# Cep44, Centrosomal protein of 44 kDa in Mus musculus

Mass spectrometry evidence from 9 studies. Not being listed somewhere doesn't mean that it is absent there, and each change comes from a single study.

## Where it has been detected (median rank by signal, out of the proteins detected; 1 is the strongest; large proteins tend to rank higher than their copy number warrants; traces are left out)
• embryonic stem cells  rank 4500 of 7200 (3 studies, 2900 to 4800)

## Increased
• XO vs XX wild type, in female 1.8 XX mouse embryonic stem cells: 1.6x (n=6)
• zygotene vs leptotene spermatocytes, in sorted male germ cells from mouse testis: 1.5x (n=3)
• early pachytene vs zygotene spermatocytes, in sorted male germ cells from mouse testis: 1.7x (n=3)

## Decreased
• anti-CD40 (40 h) vs naive, in B cells purified from lymph nodes of adult C57BL/6 mice: 2.5x (n=3)
• anti-CD40 + IL-4 (40 h) vs naive, in B cells purified from lymph nodes of adult C57BL/6 mice: 2.2x (n=3)
• anti-IgM (40 h) vs naive, in B cells purified from lymph nodes of adult C57BL/6 mice: 2.5x (n=3)
• anti-IgM + anti-CD40 (40 h) vs naive, in B cells purified from lymph nodes of adult C57BL/6 mice: 4.4x (n=3); this study has 2 more such comparisons
• 200 nM halofuginone (5 h) vs untreated, in eIF2α S/S cells, in mouse embryonic fibroblasts with wild-type eIF2α (S/S): 1.4x (n=2)
• 200 nM halofuginone (5 h) vs untreated, in eIF2α A/A cells, in mouse embryonic fibroblasts with non-phosphorylatable eIF2α (S51A, A/A): 1.4x (n=2)
• IL-4 vs untreated, in cultured primary mouse mast cells: 1.8x (n=4)
• IgE and IL-4 vs untreated, in cultured primary mouse mast cells: 2.4x (n=4)
• IgE and IL-33 vs untreated, in cultured primary mouse mast cells: 1.8x (n=4)
• IL-4 and IL-33 vs untreated, in cultured primary mouse mast cells: 2x (n=4)
• IgE, IL-4 and IL-33 vs untreated, in cultured primary mouse mast cells: 2.8x (n=4)
• Tmed6 knockdown vs control, in mouse MIN6 pancreatic beta-cells: 1.8x (n=4)